**Proteins of mitochondria isolated from wild-type mouse brain [1-262 of 2360]**

Mitochondria were isolated from the brains of wild-type mice from a PINK1 colony. They served as the parental material for an in vitro assay in which mitochondria bud off small mitochondrial-derived vesicles. PINK1 is a mitochondrial kinase linked to Parkinson's disease that, with the ubiquitin ligase Parkin, marks damaged mitochondria for removal.

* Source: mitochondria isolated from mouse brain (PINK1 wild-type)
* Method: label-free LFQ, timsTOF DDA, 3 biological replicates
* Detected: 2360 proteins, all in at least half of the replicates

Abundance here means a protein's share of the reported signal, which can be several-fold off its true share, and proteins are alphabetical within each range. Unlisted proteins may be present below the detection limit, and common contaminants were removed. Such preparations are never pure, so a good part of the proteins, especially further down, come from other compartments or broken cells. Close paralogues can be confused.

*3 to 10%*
Gene	Protein name	Usual location
Atp5f1b	ATP synthase F(1) complex catalytic subunit beta, mitochondrial	mitochondrion

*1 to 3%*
Gene	Description	Usual location
Aco2	Aconitate hydratase, mitochondrial	mitochondrion
Actb	Actin, cytoplasmic 1	cytoplasm and cytoskeleton
Atp1a2	Sodium/potassium-transporting ATPase subunit alpha-2	membrane and cell membrane
Atp1a3	Sodium/potassium-transporting ATPase subunit alpha-3	cell membrane
Atp5f1a	ATP synthase F(1) complex subunit alpha, mitochondrial	mitochondrion and cell membrane
Gapdh	Glyceraldehyde-3-phosphate dehydrogenase	cytoplasm and cytosol
Got2	Aspartate aminotransferase, mitochondrial	mitochondrion and cell membrane
Mdh2	Malate dehydrogenase, mitochondrial	mitochondrion
Tuba1b	Tubulin alpha-1B chain	cytoplasm and cytoskeleton
Tubb4b	Tubulin beta-4B chain	cytoplasm and cytoskeleton

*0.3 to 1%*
Gene	Name	Usual location
Abat	4-aminobutyrate aminotransferase, mitochondrial	mitochondrion
Acat1	Acetyl-CoA acetyltransferase, mitochondrial	mitochondrion
Aldoa	Fructose-bisphosphate aldolase A	cytoplasm and myofibril
Aldoc	Fructose-bisphosphate aldolase C	
Atp1a1	Sodium/potassium-transporting ATPase subunit alpha-1	cell membrane and basolateral cell membrane
Atp1b1	Sodium/potassium-transporting ATPase subunit beta-1	cell membrane and apical cell membrane
Atp5pd	ATP synthase peripheral stalk subunit d, mitochondrial	mitochondrion
Atp5po	ATP synthase peripheral stalk subunit OSCP, mitochondrial	mitochondrion
Basp1	Brain acid soluble protein 1	cell membrane and cell projection
Calm3/Calm2/Calm1	Calmodulin-3	cytoplasm and cytoskeleton
Camk2a	Calcium/calmodulin-dependent protein kinase type II subunit alpha	cytoplasm and synapse
Ckb	Creatine kinase B-type	cytoplasm and cytosol
Ckmt1	Creatine kinase U-type, mitochondrial	mitochondrion
Cltc	Clathrin heavy chain 1	cytoplasmic vesicle membrane and membrane
Cnp	2',3'-cyclic-nucleotide 3'-phosphodiesterase	membrane and melanosome
Cox4i1	Cytochrome c oxidase subunit 4 isoform 1, mitochondrial	mitochondrion
Cox5a	Cytochrome c oxidase subunit 5A, mitochondrial	mitochondrion
Cs	Citrate synthase, mitochondrial	mitochondrion
Dlat	Dihydrolipoyllysine-residue acetyltransferase component of pyruvate dehydrogenase complex, mitochondrial	mitochondrion
Dld	Dihydrolipoyl dehydrogenase, mitochondrial	mitochondrion and nucleus
Dnm1	Dynamin-1	
Dpysl2	Dihydropyrimidinase-related protein 2	cytoplasm and cytosol
Eno1	Alpha-enolase	cytoplasm and cell membrane
Eno2	Gamma-enolase	cytoplasm and cell membrane
Gls	Glutaminase kidney isoform, mitochondrial	mitochondrion and cytoplasm
Glud1	Glutamate dehydrogenase 1, mitochondrial	mitochondrion and endoplasmic reticulum
Glul	Glutamine synthetase	cytoplasm and cytosol
Gnao1	Guanine nucleotide-binding protein G(o) subunit alpha	cell membrane and membrane
Gnb1	Guanine nucleotide-binding protein G(I)/G(S)/G(T) subunit beta-1	
Hk1	Hexokinase-1	mitochondrion and cytoplasm
Hspa8	Heat shock cognate 71 kDa protein	cytoplasm and melanosome
Hspa9	Stress-70 protein, mitochondrial	mitochondrion and nucleus
Hspd1	60 kDa heat shock protein, mitochondrial	mitochondrion
Idh3a	Isocitrate dehydrogenase [NAD] subunit alpha, mitochondrial	mitochondrion
Idh3b	Isocitrate dehydrogenase	
Immt	MICOS complex subunit Mic60	mitochondrion
Mbp	Myelin basic protein	myelin membrane and cytoplasm
Ndufs1	NADH-ubiquinone oxidoreductase 75 kDa subunit, mitochondrial	mitochondrion
Nsf	Vesicle-fusing ATPase	cytoplasm
Ogdh	2-oxoglutarate dehydrogenase complex component E1	mitochondrion and nucleus
Pdha1	Pyruvate dehydrogenase E1 component subunit alpha, somatic form, mitochondrial	mitochondrion
Pdhb	Pyruvate dehydrogenase E1 component subunit beta, mitochondrial	mitochondrion
Pkm	Pyruvate kinase PKM	cytoplasm and nucleus
Plp1	Myelin proteolipid protein	cell membrane and myelin membrane
Ppia	Peptidyl-prolyl cis-trans isomerase A	cytoplasm and secreted
Prdx5	Peroxiredoxin-5, mitochondrial	mitochondrion and cytoplasm
Sdha	Succinate dehydrogenase [ubiquinone] flavoprotein subunit, mitochondrial	mitochondrion
Slc1a2	Excitatory amino acid transporter 2	cell membrane
Slc25a12	Electrogenic aspartate/glutamate antiporter SLC25A12, mitochondrial	mitochondrion
Slc25a3	Solute carrier family 25 member 3	mitochondrion
Slc25a4	ADP/ATP translocase 1	mitochondrion and membrane
Sod2	Superoxide dismutase [Mn], mitochondrial	mitochondrion
Sptan1	Spectrin alpha chain, non-erythrocytic 1	cytoplasm and cytoskeleton
Sptbn1	Spectrin beta chain, non-erythrocytic 1	cytoplasm and cytoskeleton
Stxbp1	Syntaxin-binding protein 1	cytoplasm and cytosol
Sucla2	Succinate--CoA ligase [ADP-forming] subunit beta, mitochondrial	mitochondrion
Syn1	Synapsin-1	synapse and Golgi
Tubb2a	Tubulin beta-2A chain	cytoplasm and cytoskeleton
Uqcrc1	Cytochrome b-c1 complex subunit 1, mitochondrial	mitochondrion
Uqcrc2	Cytochrome b-c1 complex subunit 2, mitochondrial	mitochondrion
Vdac1	Non-selective voltage-gated ion channel VDAC1	mitochondrion and cell membrane
Ywhae	14-3-3 protein epsilon	nucleus and cytoplasm
Ywhaz	14-3-3 protein zeta/delta	cytoplasm and melanosome

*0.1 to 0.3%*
Gene	Name	Usual location
Acta2	Actin, aortic smooth muscle	cytoplasm and cytoskeleton
Aldh2	Aldehyde dehydrogenase, mitochondrial	mitochondrion
Aldh5a1	Succinate-semialdehyde dehydrogenase, mitochondrial	mitochondrion
Aldh6a1	Methylmalonate-semialdehyde/malonate-semialdehyde dehydrogenase [acylating], mitochondrial	mitochondrion
Ank2	Ankyrin 2, brain	
Ap2a2	AP-2 complex subunit alpha-2	cell membrane and membrane
Ap2b1	AP-2 complex subunit beta	cell membrane and membrane
Atp1b2	Sodium/potassium-transporting ATPase subunit beta-2	cell membrane
Atp2a2	Sarcoplasmic/endoplasmic reticulum calcium ATPase 2	endoplasmic reticulum and sarcoplasmic reticulum membrane
Atp2b1	Plasma membrane calcium-transporting ATPase 1	cell membrane and basolateral cell membrane
Atp2b2	Calcium-transporting ATPase	
Atp5f1c	ATP synthase F(1) complex subunit gamma, mitochondrial	mitochondrion
Atp5f1d	ATP synthase F(1) complex subunit delta, mitochondrial	mitochondrion
Atp5me	ATP synthase F(0) complex subunit e, mitochondrial	mitochondrion
Atp5mg	ATP synthase F(0) complex subunit g, mitochondrial	mitochondrion
Atp5pb	ATP synthase peripheral stalk subunit b, mitochondrial	mitochondrion
Atp5pf	ATP synthase peripheral stalk subunit F6, mitochondrial	mitochondrion
Atp6v0a1	V-type proton ATPase 116 kDa subunit a 1	cytoplasmic vesicle and clathrin-coated vesicle membrane
Atp6v1a	V-type proton ATPase catalytic subunit A	cytoplasm and cytosol
Atp6v1b2	V-type proton ATPase subunit B, brain isoform	apical cell membrane and melanosome
Bdh1	D-beta-hydroxybutyrate dehydrogenase, mitochondrial	mitochondrion
Camk2b	Calcium/calmodulin-dependent protein kinase type II subunit beta	cytoplasm and cytoskeleton
Cfl1	Cofilin-1	nucleus and cytoplasm
Cntn1	Contactin-1	cell membrane
Cox5b	Cytochrome c oxidase subunit 5B, mitochondrial	mitochondrion
Cox6a1	Cytochrome c oxidase subunit 6A1, mitochondrial	mitochondrion
Cox6b1	Cytochrome c oxidase subunit 6B1	mitochondrion
Cyc1	Cytochrome c1, heme protein, mitochondrial	mitochondrion
Cycs	Cytochrome c, somatic	mitochondrion
Dlst	Dihydrolipoyllysine-residue succinyltransferase component of 2-oxoglutarate dehydrogenase complex, mitochondrial	mitochondrion and nucleus
Dync1h1	Cytoplasmic dynein 1 heavy chain 1	cytoplasm and cytoskeleton
Eef1a1	Elongation factor 1-alpha 1	cytoplasm and nucleus
Etfa	Electron transfer flavoprotein subunit alpha, mitochondrial	mitochondrion
Fh	Fumarate hydratase, mitochondrial	mitochondrion and cytoplasm
Gap43	Neuromodulin	cell membrane and cell projection
Gatd3	Glutamine amidotransferase-like class 1 domain-containing protein 3, mitochondrial	mitochondrion
Gdi1	Rab GDP dissociation inhibitor alpha	cytoplasm and Golgi
Gnb2	Guanine nucleotide-binding protein G(I)/G(S)/G(T) subunit beta-2	cytoplasm and perinuclear region
Got1	Aspartate aminotransferase, cytoplasmic	cytoplasm
Gpd2	Glycerol-3-phosphate dehydrogenase, mitochondrial	mitochondrion
Gpi	Glucose-6-phosphate isomerase	cytoplasm and secreted
Hadha	Trifunctional enzyme subunit alpha, mitochondrial	mitochondrion
Hbb-b1	Hemoglobin subunit beta-1	
Hsd17b10	3-hydroxyacyl-CoA dehydrogenase type-2	mitochondrion
Hsp90ab1	Heat shock protein HSP 90-beta	cytoplasm and melanosome
Hspa5	Endoplasmic reticulum chaperone BiP	endoplasmic reticulum and melanosome
Hspe1	10 kDa heat shock protein, mitochondrial	mitochondrion
Idh3g	Isocitrate dehydrogenase [NAD] subunit gamma 1, mitochondrial	mitochondrion
Ldhb	L-lactate dehydrogenase B chain	cytoplasm and mitochondrion
Map6	Microtubule-associated protein 6	cytoplasm and cytoskeleton
Mdh1	Malate dehydrogenase, cytoplasmic	cytoplasm and cytosol
Mtco2	Cytochrome c oxidase subunit 2	mitochondrion
Napb	Beta-soluble NSF attachment protein	membrane
Ncam1	Neural cell adhesion molecule 1	
Ndrg2	Protein NDRG2	cytoplasm and perinuclear region
Ndufa10	NADH dehydrogenase [ubiquinone] 1 alpha subcomplex subunit 10, mitochondrial	mitochondrion
Ndufa12	NADH dehydrogenase [ubiquinone] 1 alpha subcomplex subunit 12	mitochondrion
Ndufa4	Cytochrome c oxidase subunit NDUFA4	mitochondrion
Ndufa8	NADH dehydrogenase [ubiquinone] 1 alpha subcomplex subunit 8	mitochondrion
Ndufa9	NADH dehydrogenase [ubiquinone] 1 alpha subcomplex subunit 9, mitochondrial	mitochondrion
Ndufb10	NADH dehydrogenase [ubiquinone] 1 beta subcomplex subunit 10	mitochondrion
Ndufb9	NADH dehydrogenase [ubiquinone] 1 beta subcomplex subunit 9	mitochondrion
Ndufs2	NADH dehydrogenase [ubiquinone] iron-sulfur protein 2, mitochondrial	mitochondrion
Ndufs3	NADH dehydrogenase [ubiquinone] iron-sulfur protein 3, mitochondrial	mitochondrion
Ndufs4	NADH dehydrogenase [ubiquinone] iron-sulfur protein 4, mitochondrial	mitochondrion
Ndufv1	NADH dehydrogenase [ubiquinone] flavoprotein 1, mitochondrial	mitochondrion
Ndufv2	NADH dehydrogenase [ubiquinone] flavoprotein 2, mitochondrial	mitochondrion
Ogdhl	2-oxoglutarate dehydrogenase-like, mitochondrial	
Opa1	Dynamin-like GTPase OPA1, mitochondrial	mitochondrion
Oxct1	Succinyl-CoA:3-ketoacid coenzyme A transferase 1, mitochondrial	mitochondrion
Pc	Pyruvate carboxylase, mitochondrial	mitochondrion
Pdia3	Protein disulfide-isomerase A3	endoplasmic reticulum and melanosome
Pebp1	Phosphatidylethanolamine-binding protein 1	cytoplasm
Pgam1	Phosphoglycerate mutase 1	
Pgk1	Phosphoglycerate kinase 1	cytoplasm and cytosol
Phb1	Prohibitin 1	mitochondrion and nucleus
Phb2	Prohibitin-2	mitochondrion and cytoplasm
Ppp3ca	Protein phosphatase 3 catalytic subunit alpha	cytoplasm and cell membrane
Prdx3	Thioredoxin-dependent peroxide reductase, mitochondrial	mitochondrion and cytoplasm
Psap	Prosaposin	
Rab3a	Ras-related protein Rab-3A	cytoplasm and cytosol
Rps27a/Uba52/Ubb/…	Ubiquitin-ribosomal protein eS31 fusion protein	cytoplasm and nucleus
Sdhb	Succinate dehydrogenase [ubiquinone] iron-sulfur subunit, mitochondrial	mitochondrion
Septin11	Septin-11	cytoplasm and cytoskeleton
Septin5	Septin	
Septin7	Septin-7	cytoplasm and chromosome
Sfxn3	Sideroflexin-3	mitochondrion
Slc1a3	Excitatory amino acid transporter 1	cell membrane
Slc25a11	Mitochondrial 2-oxoglutarate/malate carrier protein	mitochondrion
Slc25a5	ADP/ATP translocase 2	mitochondrion and membrane
Snap25	Synaptosomal-associated protein 25	cytoplasm and perinuclear region
Sncb	Beta-synuclein	cytoplasm
Stx1b	Syntaxin-1B	membrane
Suclg1	Succinate--CoA ligase [ADP/GDP-forming] subunit alpha, mitochondrial	mitochondrion
Syn2	Synapsin-2	synapse
Syt1	Synaptotagmin-1	cytoplasmic vesicle and secretory vesicle membrane
Thy1	Thy-1 membrane glycoprotein	cell membrane
Tpi1	Triosephosphate isomerase	cytoplasm
Tuba1a	Tubulin alpha-1A chain	cytoplasm and cytoskeleton
Tuba4a	Tubulin alpha-4A chain	cytoplasm and cytoskeleton
Tubb3	Tubulin beta-3 chain	cytoplasm and cytoskeleton
Tubb4a	Tubulin beta-4A chain	cytoplasm and cytoskeleton
Tubb5	Tubulin beta-5 chain	cytoplasm and cytoskeleton
Tufm	Elongation factor Tu, mitochondrial	mitochondrion
Uchl1	Ubiquitin carboxyl-terminal hydrolase isozyme L1	cytoplasm and endoplasmic reticulum
Uqcrb	Cytochrome b-c1 complex subunit 7	mitochondrion
Uqcrfs1	Cytochrome b-c1 complex subunit Rieske, mitochondrial	mitochondrion
Uqcrh	Cytochrome b-c1 complex subunit 6, mitochondrial	mitochondrion
Vamp2	Vesicle-associated membrane protein 2	cytoplasmic vesicle and secretory vesicle
Vdac2	Non-selective voltage-gated ion channel VDAC2	mitochondrion and membrane
Vdac3	Non-selective voltage-gated ion channel VDAC3	mitochondrion and membrane
Vsnl1	Visinin-like protein 1	
Ywhag	14-3-3 protein gamma	cytoplasm and cytosol
Ywhah	14-3-3 protein eta	cytoplasm

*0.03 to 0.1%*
Gene	Protein	Usual location
Acadl	Long-chain specific acyl-CoA dehydrogenase, mitochondrial	mitochondrion
Ahcyl1	S-adenosylhomocysteine hydrolase-like protein 1	endoplasmic reticulum and cytoplasm
Ap2a1	AP-2 complex subunit alpha-1	cell membrane and membrane
Ap2m1	AP-2 complex subunit mu	cell membrane and membrane
Apoo	MICOS complex subunit Mic26	mitochondrion and endoplasmic reticulum
Arf1	ADP-ribosylation factor 1	Golgi and synapse
Atp2b3	Calcium-transporting ATPase	
Atp6v0d1	V-type proton ATPase subunit d 1	membrane and lysosome
Bsn	Protein bassoon	cytoplasm and presynaptic active zone
C1qbp	Complement component 1 Q subcomponent-binding protein, mitochondrial	
Ca2	Carbonic anhydrase 2	cytoplasm and cell membrane
Calr	Calreticulin	endoplasmic reticulum and cytoplasm
Canx	Calnexin	endoplasmic reticulum and mitochondrion
Cend1	Cell cycle exit and neuronal differentiation protein 1	membrane
Cox7a2	Cytochrome c oxidase subunit 7A2, mitochondrial	mitochondrion
Crmp1	Dihydropyrimidinase-related protein 1	cytoplasm and cytoskeleton
Ctsd	Cathepsin D	lysosome and melanosome
Dbi	Acyl-CoA-binding protein	endoplasmic reticulum and Golgi
Echs1	Enoyl-CoA hydratase, mitochondrial	mitochondrion
Etfb	Electron transfer flavoprotein subunit beta	mitochondrion
Gnai2	Guanine nucleotide-binding protein G(i) subunit alpha-2	cytoplasm and cytoskeleton
Gstm1	Glutathione S-transferase Mu 1	cytoplasm
Gstp1/Gstp2	Glutathione S-transferase P 1	cytoplasm and mitochondrion
Hibadh	3-hydroxyisobutyrate dehydrogenase, mitochondrial	mitochondrion
Hsp90aa1	Heat shock protein HSP 90-alpha	nucleus and cytoplasm
Hsp90b1	Endoplasmin	endoplasmic reticulum and sarcoplasmic reticulum lumen
Idh2	Isocitrate dehydrogenase [NADP], mitochondrial	mitochondrion
Itpr1	Inositol 1,4,5-trisphosphate-gated calcium channel ITPR1	endoplasmic reticulum and cytoplasmic vesicle
Ldha	L-lactate dehydrogenase A chain	cytoplasm
Letm1	Mitochondrial proton/calcium exchanger protein	mitochondrion
Lrpprc	Leucine-rich PPR motif-containing protein, mitochondrial	mitochondrion and nucleus
Map1a	Microtubule-associated protein 1A	cytoplasm and cytoskeleton
Map1b	Microtubule-associated protein 1B	cytoplasm and cytoskeleton
Map2	Microtubule-associated protein 2	cytoplasm and cytoskeleton
Mapt	Microtubule-associated protein tau	cytoplasm and cytosol
Marcks	Myristoylated alanine-rich C-kinase substrate	cell membrane and cytoplasm
Mif	Macrophage migration inhibitory factor	secreted and cytoplasm
Mog	Myelin-oligodendrocyte glycoprotein	membrane
Mtch2	Mitochondrial carrier homolog 2	mitochondrion
Myh10	Myosin-10	cell projection and lamellipodium
Ndufa13	NADH dehydrogenase [ubiquinone] 1 alpha subcomplex subunit 13	mitochondrion and nucleus
Ndufa5	NADH dehydrogenase [ubiquinone] 1 alpha subcomplex subunit 5	mitochondrion
Ndufab1	Acyl carrier protein, mitochondrial	mitochondrion
Ndufb4	NADH dehydrogenase [ubiquinone] 1 beta subcomplex subunit 4	mitochondrion
Ndufs6	NADH dehydrogenase [ubiquinone] iron-sulfur protein 6, mitochondrial	mitochondrion
Ndufs8	NADH dehydrogenase [ubiquinone] iron-sulfur protein 8, mitochondrial	mitochondrion
Nipsnap1	Protein NipSnap homolog 1	mitochondrion
Nipsnap2	Protein NipSnap homolog 2	mitochondrion and cytoplasm
Nptn	Neuroplastin	cell membrane and postsynaptic density
Pacsin1	Protein kinase C and casein kinase substrate in neurons protein 1	cytoplasm and cell projection
Pdhx	Pyruvate dehydrogenase protein X component, mitochondrial	mitochondrion
Pfkm	ATP-dependent 6-phosphofructokinase, muscle type	cytoplasm and cell projection
Ppp2r1a	Serine/threonine-protein phosphatase 2A 65 kDa regulatory subunit A alpha isoform	cytoplasm and nucleus
Ppp3r1	Calcineurin subunit B type 1	cytoplasm and cytosol
Prdx2	Peroxiredoxin-2	cytoplasm
Prdx6	Peroxiredoxin-6	cytoplasm and lysosome
Prkcg	Protein kinase C gamma type	cytoplasm and perinuclear region
Pygb	Glycogen phosphorylase, brain form	
Rab1a	small monomeric GTPase	
Sh3gl2	Endophilin-A1	cytoplasm and membrane
Sirt2	NAD-dependent protein deacetylase sirtuin-2	nucleus and cytoplasm
Slc12a5	Solute carrier family 12 member 5	cell membrane and cell projection
Slc25a22	Mitochondrial glutamate carrier 1	mitochondrion
Slc4a4	Anion exchange protein	
Snca	Alpha-synuclein	cytoplasm and membrane
Syngap1	Ras/Rap GTPase-activating protein SynGAP	membrane and synapse
Timm9	Mitochondrial import inner membrane translocase subunit Tim9	mitochondrion
Tnr	Tenascin-R	secreted and extracellular space
Tomm70	Mitochondrial import receptor subunit TOM70	mitochondrion
Uba1	Ubiquitin-like modifier-activating enzyme 1	cytoplasm and mitochondrion
Vcp	Transitional endoplasmic reticulum ATPase	cytoplasm and cytosol
Wdr1	WD repeat-containing protein 1	cytoplasm and cytoskeleton
Ywhab	14-3-3 protein beta/alpha	cytoplasm and melanosome
Ywhaq	14-3-3 protein theta	cytoplasm

ATP synthase subunits, malate dehydrogenase 2 and aconitase 2 lead the list. Tubulins, actin, Na+/K+-ATPase alpha subunits, synapsin-1, CaMKII alpha and myelin proteins (MBP, CNP) also rank high. This is typical of a crude brain mitochondrial fraction carrying synaptosomal and myelin membranes.